**rpsB, Small ribosomal subunit protein uS2 in Zymomonas mobilis**

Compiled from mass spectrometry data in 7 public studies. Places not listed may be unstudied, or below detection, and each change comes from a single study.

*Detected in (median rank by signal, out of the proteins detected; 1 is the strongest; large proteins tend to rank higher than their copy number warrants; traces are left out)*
- cultured cells — no. 25 of 1500 (7 studies, 20 to 50)

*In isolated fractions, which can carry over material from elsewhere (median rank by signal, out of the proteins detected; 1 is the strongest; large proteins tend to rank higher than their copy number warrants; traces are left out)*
- cultured cells, culture medium — no. 45 of 1200 (1 study)

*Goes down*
- cell pellets of Zymomonas mobilis ZM4 expressing Caulobacter crescentus glycosyl hydrolase GH3; cellobiose-adapted growth vs glucose growth: 2.1-fold (n=3)
- extracellular fraction (culture supernatant) of Zymomonas mobilis ZM4 expressing Caulobacter crescentus glycosyl hydrolase GH3; cellobiose-adapted growth vs glucose growth: 2.3-fold (n=3)
- Zymomonas mobilis ZM4 cells grown in rich medium with glucose; aerobic vs anaerobic growth, rich medium, stationary phase: 1.6-fold (n=3)